# Sus scrofa RABIF, RAB interacting factor

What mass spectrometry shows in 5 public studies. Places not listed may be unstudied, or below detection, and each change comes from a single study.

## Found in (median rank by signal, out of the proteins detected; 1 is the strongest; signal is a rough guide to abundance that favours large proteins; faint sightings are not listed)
* liver  no. 2200 of 5600 (1 study)
* pancreas  no. 2600 of 6500 (2 studies, 2400 to 2800)
* cerebral cortex  no. 3100 of 4600 (1 study)
* pancreatic ductal organoids  no. 4300 of 8300 (1 study)
* caudate nucleus  no. 3400 of 5100 (1 study)